LOXL2 Lysyl oxidase homolog 2, Homo sapiens (entries 1 to 244 of 488)

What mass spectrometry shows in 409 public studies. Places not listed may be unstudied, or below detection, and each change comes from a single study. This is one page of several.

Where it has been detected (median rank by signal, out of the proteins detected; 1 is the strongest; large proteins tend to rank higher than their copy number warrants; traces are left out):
- inner annulus fibrosus | rank 110 of 970 (1 study)
- outer annulus fibrosus | rank 150 of 1500 (1 study)
- NP/inner annulus fibrosus | rank 130 of 990 (1 study)
- foreskin fibroblasts | rank 360 of 7200 (1 study)
- astrocytes | rank 360 of 5600 (1 study)
- nucleus pulposus | rank 140 of 830 (1 study)
- 3D bone model | rank 290 of 3300 (1 study)
- astrocytes (Homo sapiens with Severe acute respiratory syndrome coronavirus 2) | rank 440 of 5600 (1 study)
- astrocytes (Homo sapiens with Human immunodeficiency virus 1 with Severe acute respiratory syndrome coronavirus 2) | rank 540 of 5600 (1 study)
- lentoid bodies | rank 680 of 8700 (1 study)
- proximal tubular epithelial cells | rank 610 of 6400 (1 study)
- midbrain organoids | rank 730 of 6300 (1 study)
- placenta barrier model | rank 800 of 7000 (1 study)
- iPSC-derived astrocytes (Homo sapiens with JC polyomavirus) | rank 840 of 7600 (1 study)
- Hs 578T cells | rank 790 of 5800 (1 study)
- blood outgrowth endothelial cells | rank 950 of 8300 (1 study)
- menstrual blood-derived mesenchymal stem cells | rank 380 of 1300 (1 study)
- HFFF-TERT fibroblasts (Homo sapiens with Human betaherpesvirus 5) | rank 880 of 7000 (2 studies, 500 to 1300)
- fibroblasts | rank 960 of 7300 (3 studies, 900 to 1000)
- HFFF-TERT fibroblasts | rank 990 of 6900 (2 studies, 680 to 1300)
- HFFF2 cells | rank 990 of 6700 (1 study)
- IMR-90 cells | rank 1100 of 7500 (1 study)
- fibroblasts (Homo sapiens with Murine respirovirus) | rank 1100 of 7300 (1 study)
- kidney tubular epithelial cells | rank 1200 of 9200 (1 study)
- olfactory neuroepithelial cells | rank 690 of 2900 (1 study)
- liver endothelial cells | rank 1200 of 8400 (1 study)
- mesangial cells | rank 1100 of 6800 (1 study)
- valve interstitial cells | rank 1200 of 7600 (1 study)
- HFFF-TERT fibroblasts (Homo sapiens with Vaccinia virus) | rank 1200 of 6900 (2 studies, 620 to 1700)
- HUVEC | rank 1100 of 6500 (5 studies, 730 to 1800)
- myoblasts | rank 840 of 3400 (1 study)
- osteoblasts | rank 1200 of 7100 (1 study)
- RCC4 cells | rank 1200 of 6300 (1 study)
- fibroblasts (Homo sapiens with Human betaherpesvirus 5) | rank 1200 of 6900 (1 study)
- A-498 cells | rank 1100 of 5300 (2 studies, 560 to 1600)
- hepatic stellate cells | rank 1200 of 6400 (1 study)
- BT-549 cells | rank 1200 of 5900 (4 studies, 510 to 2700)
- myoblasts (Homo sapiens with Zika virus) | rank 880 of 3300 (1 study)
- mesenchymal stem cells | rank 1100 of 4800 (4 studies, 420 to 1700)
- H226 cells | rank 870 of 3100 (1 study)
- SNU-423 cells | rank 1300 of 6600 (1 study)
- amnion | rank 720 of 2100 (1 study)
- HFF-1 cells | rank 1100 of 4700 (4 studies, 890 to 2400)
- cardiac endothelial cells | rank 1500 of 8400 (1 study)
- TT cells | rank 1500 of 8100 (1 study)
- iPSC-derived myoblasts | rank 1300 of 5700 (1 study)
- HT-1080 cells | rank 1600 of 8500 (2 studies, 1100 to 2100)
- endothelial colony forming cells | rank 1600 of 8300 (1 study)
- brain endothelial cells | rank 1600 of 8500 (1 study)
- iPSC-derived endothelial cells | rank 1500 of 6700 (1 study)
- amniotic fluid cells | rank 840 of 2200 (2 studies, 780 to 890)
- SK-MEL-147 cells | rank 1600 of 8000 (1 study)
- HFF-1 cells (Homo sapiens with Monkeypox virus) | rank 1000 of 3000 (1 study)
- cardiac fibroblasts | rank 1200 of 3900 (1 study)
- metastatic pancreatic ductal adenocarcinoma tumor | rank 1600 of 7000 (1 study)
- cardiac microtissue | rank 1100 of 3300 (1 study)
- BEAS-2B cells | rank 1400 of 5200 (2 studies, 1300 to 1500)
- articular cartilage | rank 1200 of 3800 (2 studies, 300 to 2100)
- MRC-5 cells (Homo sapiens with Simian adenovirus Y25 with Severe acute respiratory syndrome coronavirus 2) | rank 1500 of 5900 (1 study)
- WI-38 cells | rank 1000 of 2500 (1 study)
- 1BR3-hTERT cells | rank 1800 of 7400 (1 study)
- NCI-H1975 cells | rank 1900 of 7900 (1 study)
- ARPE-19 cells | rank 1700 of 6600 (2 studies, 1000 to 2400)
- iPSC-derived cardioids | rank 1400 of 4600 (1 study)
- TIG-3 cells | rank 1700 of 6700 (1 study)
- dental pulp stem cells | rank 1400 of 4400 (1 study)
- pleura | rank 1600 of 5500 (1 study)
- BJ-5ta cells | rank 1700 of 6400 (1 study)
- aortic endothelial cells | rank 1700 of 6100 (2 studies)
- glioblastoma cells | rank 1800 of 6700 (2 studies, 1200 to 2400)
- germinal vesicle oocytes | rank 1700 of 6000 (1 study)
- lung microvascular endothelial cells | rank 1500 of 4600 (1 study)
- intervertebral disc | rank 840 of 1400 (1 study)
- lung endothelial cells | rank 2100 of 8500 (1 study)
- BLM cells | rank 2000 of 7700 (1 study)
- endothelial cells | rank 1500 of 4300 (1 study)
- OECM-1 cells | rank 1900 of 6700 (1 study)
- cardiac organoids | rank 1700 of 5200 (2 studies, 730 to 2700)
- 786-O cells | rank 870 of 1400 (2 studies, 320 to 1400)
- HFF-1 cells (Homo sapiens with Human betaherpesvirus 5) | rank 1700 of 5100 (1 study)
- iPSC-derived skeletal muscle cells | rank 810 of 1200 (1 study)
- coronary artery smooth muscle cells | rank 1400 of 3600 (2 studies, 920 to 1900)
- DKFZ-BT40 cells | rank 1800 of 5600 (1 study)
- coronary artery endothelial cells | rank 1700 of 4700 (3 studies, 810 to 2000)
- GAMG cells | rank 2100 of 7000 (2 studies, 1800 to 2300)
- iPSC-derived astrocytes | rank 2100 of 6900 (2 studies, 1700 to 2400)
- kidney endothelial cells | rank 2300 of 8500 (1 study)
- high-grade glioma | rank 1800 of 4600 (1 study)
- BT40 cells | rank 1800 of 4600 (1 study)
- RPTEC/TERT1 cells | rank 1600 of 4000 (1 study)
- Hep3B2.1-7 cells | rank 2100 of 6600 (1 study)
- bone marrow stromal stem cells | rank 1600 of 3700 (1 study)
- umbilical vein endothelial cells | rank 2000 of 5900 (3 studies, 950 to 2700)
- MRC-5 cells | rank 1600 of 3500 (3 studies, 400 to 2300)
- skin fibroblasts | rank 1900 of 5100 (4 studies, 1500 to 2300)
- renal proximal tubular epithelial cells (Homo sapiens with BK polyomavirus) | rank 2400 of 7500 (1 study)
- DKFZ-BT66 cells | rank 2100 of 5700 (1 study)
- HLE-B3 cells | rank 1900 of 4600 (1 study)
- carotid atherosclerotic plaque | rank 1800 of 4400 (1 study)
- bone marrow mesenchymal stem cells | rank 2100 of 5500 (2 studies, 2000 to 2200)
- placental villi (Homo sapiens with Zika virus) | rank 1600 of 3200 (1 study)
- pericytes | rank 2300 of 6500 (1 study)
- dermal microvascular endothelial cells | rank 2300 of 6500 (1 study)
- cultured adipocytes | rank 2200 of 6000 (1 study)
- hTERT-BJ-5ta fibroblasts | rank 1400 of 2300 (1 study)
- sonicate fluid | rank 1500 of 2700 (1 study)
- pericytes (Homo sapiens with Severe acute respiratory syndrome coronavirus 2) | rank 2300 of 6500 (1 study)
- renal proximal tubular epithelial cells | rank 2500 of 7500 (1 study)
- brain microvascular endothelial cells | rank 2000 of 4900 (5 studies, 1500 to 2500)
- HK-2 cells (Homo sapiens with Severe acute respiratory syndrome coronavirus 2) | rank 1900 of 4300 (1 study)
- ECRF24 cells | rank 1700 of 3300 (1 study)
- iPSC-derived cardiac cells | rank 2500 of 6800 (1 study)
- adipose-derived stem cells | rank 1700 of 3100 (1 study)
- luminal progenitor cells | rank 2300 of 5800 (1 study)
- podocytes | rank 1600 of 2900 (1 study)
- placental villi | rank 1700 of 3200 (1 study)
- myotubes | rank 1800 of 3700 (2 studies, 920 to 2700)
- pericytes (Homo sapiens with Human immunodeficiency virus 1 with Severe acute respiratory syndrome coronavirus 2) | rank 2500 of 6500 (1 study)
- SF188 cells | rank 1600 of 2800 (1 study)
- HMC3 cells | rank 2700 of 8100 (2 studies, 1500 to 4000)
- U-87 MG cells | rank 2200 of 5200 (4 studies, 1400 to 3000)
- KGN cells | rank 1900 of 3800 (2 studies, 1500 to 2300)
- NCH82 cells | rank 1600 of 2600 (1 study)
- LM2 cells | rank 2700 of 7400 (1 study)
- cytotrophoblast progenitor cells | rank 1700 of 2900 (1 study)
- Tig120 fibroblasts | rank 1800 of 3500 (1 study)
- MIA PaCa-2 cells | rank 2400 of 5600 (8 studies, middle half 2200 to 2900)
- RPE1 cells | rank 2000 of 3800 (4 studies, 1500 to 2200)
- pancreatic tumor | rank 3000 of 8200 (2 studies, 2800 to 3100)
- SKOV3-IP1 cells | rank 2600 of 6300 (1 study)
- bladder cancer cell lines | rank 2300 of 4900 (1 study)
- pancreatic stellate cells | rank 2100 of 4200 (1 study)
- JHOC-5 cells | rank 2700 of 6900 (2 studies, 2000 to 3400)
- internal thoracic artery endothelial cells | rank 1800 of 3000 (1 study)
- MDA-MB-231 cells | rank 2600 of 6400 (15 studies, middle half 2200 to 3400)
- dermal fibroblasts | rank 2500 of 5900 (5 studies, 1100 to 2800)
- H4 cells | rank 2400 of 5100 (1 study)
- N/TERT-1 keratinocytes | rank 2800 of 6900 (1 study)
- hTERT RPE-1 cells | rank 2900 of 7100 (3 studies, 1900 to 2900)
- LM3 cells | rank 2500 of 5300 (1 study)
- A549 cells (Homo sapiens with Influenza A virus) | rank 3200 of 8600 (1 study)
- embryoid bodies | rank 2900 of 7200 (1 study)
- OKF6/TERT1 cells | rank 2200 of 4100 (1 study)
- bone marrow mesenchymal stromal cells | rank 2500 of 4800 (2 studies, 2300 to 2600)
- liver sinusoidal endothelial cells | rank 3000 of 6800 (1 study)
- paraganglioma | rank 2100 of 3500 (1 study)
- MD55A3 cells | rank 3100 of 7700 (1 study)
- SaOS-2 cells | rank 2600 of 5400 (2 studies, 1800 to 3500)
- WM239A cells | rank 3100 of 7200 (1 study)
- HFFF2 cells (Homo sapiens with Human betaherpesvirus 5) | rank 3000 of 6800 (1 study)
- U251 cells | rank 2400 of 4500 (2 studies, 1900 to 3000)
- giant cell tumor of bone cells | rank 3100 of 7000 (1 study)
- HUVEC-CS cells | rank 2800 of 5900 (1 study)
- colorectal tumor | rank 3600 of 10000 (1 study)
- HPNE cells | rank 2600 of 4900 (1 study)
- C-28/I2 cells | rank 2300 of 3800 (1 study)
- ACHN cells | rank 2200 of 3400 (1 study)
- colon | rank 2800 of 5800 (2 studies, 1200 to 4500)
- osteosarcoma cells | rank 3200 of 7100 (1 study)
- SK-HEP-1 cells | rank 2300 of 3600 (1 study)
- induced pluripotent stem cells | rank 3300 of 7700 (5 studies, 1600 to 4800)
- T24 cells | rank 3400 of 7700 (2 studies, 3200 to 3500)
- HMEC-1 cells | rank 2200 of 3300 (1 study)
- bone marrow mesenchymal progenitor cells | rank 2300 of 3500 (1 study)
- meibomian gland carcinoma cells | rank 2400 of 3800 (1 study)
- exocrine pancreas parenchyma | rank 3000 of 5900 (1 study)
- head and neck squamous cell carcinoma tumor | rank 3800 of 9200 (1 study)
- LX-2 cells | rank 3400 of 7300 (2 studies, 2200 to 4500)
- SNU-387 cells | rank 3100 of 6300 (2 studies, 2100 to 4100)
- NCI-H660 cells | rank 3900 of 9500 (1 study)
- SiHa cells (Homo sapiens with Human papillomavirus type 16) | rank 2500 of 3900 (1 study)
- KYSE-270 cells | rank 3700 of 8300 (1 study)
- HFFF-TERT fibroblasts (Homo sapiens with human cytomegalovirus) | rank 3100 of 5800 (1 study)
- embryonic stem cells | rank 3400 of 7100 (2 studies, 3400 to 3500)
- bronchial epithelial cells | rank 2500 of 3700 (1 study)
- pancreatic stroma | rank 3000 of 5300 (1 study)
- SCaBER cells | rank 3000 of 5400 (1 study)
- 143B cells | rank 2800 of 4500 (1 study)
- breast | rank 3200 of 5900 (1 study)
- fibroblasts (Homo sapiens with human cytomegalovirus) | rank 3400 of 6600 (1 study)
- NCI-H2030 cells | rank 3300 of 6200 (1 study)
- PANC-1 cells | rank 3700 of 7600 (2 studies, 2300 to 5000)
- BT-20 cells | rank 3800 of 8100 (1 study)
- subcutaneous adipose tissue | rank 2900 of 4800 (2 studies, 2200 to 3700)
- SUM159PT cells | rank 3400 of 6400 (3 studies, 2800 to 4100)
- blastocyst | rank 3200 of 5800 (1 study)
- OV231 cells | rank 3600 of 7200 (1 study)
- OVCAR-8 cells | rank 3500 of 6600 (1 study)
- EA.hy926 cells | rank 3800 of 7900 (2 studies, 3600 to 4100)
- HBEC3-KT cells | rank 3000 of 4600 (1 study)
- SCC13 cells | rank 2900 of 4400 (1 study)
- AC16 cells (Homo sapiens with Severe acute respiratory syndrome coronavirus 2) | rank 2900 of 4400 (1 study)
- cholangiocytes | rank 3900 of 7500 (1 study)
- U2OS cells | rank 4000 of 8000 (3 studies, 3700 to 5600)
- D283 Med cells | rank 4400 of 9600 (1 study)
- 2-cell embryo | rank 3600 of 6100 (1 study)
- bile duct | rank 3200 of 4600 (1 study)
- A549-ACE2 cells (Homo sapiens with Severe acute respiratory syndrome-related coronavirus) | rank 3500 of 5700 (1 study)
- liver metastasis | rank 4000 of 7000 (1 study)
- iPSC-derived neurons | rank 4100 of 7400 (2 studies, 2700 to 5600)
- SK-OV-3 cells | rank 3400 of 4900 (1 study)
- choroid plexus organoids | rank 3800 of 6300 (1 study)
- K029A cells | rank 3800 of 6300 (1 study)
- 22Rv1 cells | rank 3500 of 5100 (1 study)
- breast tumor | rank 4000 of 6700 (1 study)
- cancer-associated fibroblasts | rank 4000 of 6700 (2 studies, 3400 to 4700)
- UM-UC-3 cells | rank 3500 of 5200 (1 study)
- SW1990 cells | rank 4100 of 7000 (1 study)
- lung | rank 4900 of 9800 (2 studies, 3500 to 6400)
- LPS141 cells | rank 4100 of 6600 (1 study)
- PC-3 cells | rank 4600 of 8300 (2 studies, 4500 to 4700)
- SU.86.86 cells | rank 4500 of 7900 (1 study)
- 1321N1 cells | rank 5400 of 11000 (1 study)
- trophectoderm-like cells | rank 4800 of 8600 (1 study)
- A549-ACE2 cells | rank 4000 of 5700 (1 study)
- A375 cells | rank 4200 of 6200 (3 studies, 1900 to 5300)
- SH-SY5Y cells | rank 4800 of 8400 (1 study)
- A549 cells | rank 4600 of 7700 (10 studies, middle half 3500 to 5100)
- ovarian tumor | rank 4300 of 6400 (1 study)
- prostate cancer organoids | rank 4600 of 7100 (1 study)
- NCI-H1568 cells | rank 4700 of 7200 (1 study)
- MFM223 and MDA-MB-231 cells | rank 4700 of 6900 (1 study)
- pancreatic neuroendocrine neoplasm | rank 4800 of 7000 (1 study)
- cerebral organoids | rank 5100 of 7800 (1 study)
- melanoma | rank 5000 of 7300 (1 study)
- induced neurons | rank 5300 of 8100 (2 studies, 4300 to 6300)
- urothelial cells | rank 5100 of 7500 (1 study)
- iPSC-derived macrophages | rank 5900 of 9100 (1 study)
- MCF7 cells | rank 5600 of 8300 (1 study)
- Huh7 cells | rank 6700 of 11000 (1 study)
- HCT116 cells | rank 6200 of 9000 (1 study)
- Merkel cell carcinoma xenograft tumor (Homo sapiens with Mus musculus) | rank 6800 of 11000 (1 study)

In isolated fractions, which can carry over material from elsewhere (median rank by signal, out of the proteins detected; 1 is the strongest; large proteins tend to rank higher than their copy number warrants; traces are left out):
- MIA PaCa-2 cells, culture medium | rank 11 of 2500 (3 studies, 8 to 30)
- PANC-1 cells, extracellular vesicles | rank 17 of 2500 (1 study)
- keratinocytes, culture medium | rank 25 of 1200 (1 study)
- A549 cells, culture medium | rank 43 of 1400 (3 studies, 42 to 190)
- MDA-MB-231 cells, culture medium | rank 56 of 2300 (4 studies, 44 to 110)
- RPE-1 cells, cell-derived extracellular matrix | rank 43 of 1200 (1 study)
- iPSC-derived cardiac fibroblast matrix, decellularized extracellular matrix | rank 97 of 5700 (1 study)
- amniotic mesenchymal stem cells, culture medium | rank 40 of 970 (1 study)
- SW1573 cells, culture medium | rank 41 of 970 (1 study)
- hTERT-RPE1 cells, culture medium | rank 31 of 540 (1 study)
- WI-26 fibroblasts, culture medium | rank 61 of 2000 (1 study)
- cardiac fibroblasts, culture medium | rank 18 of 160 (1 study)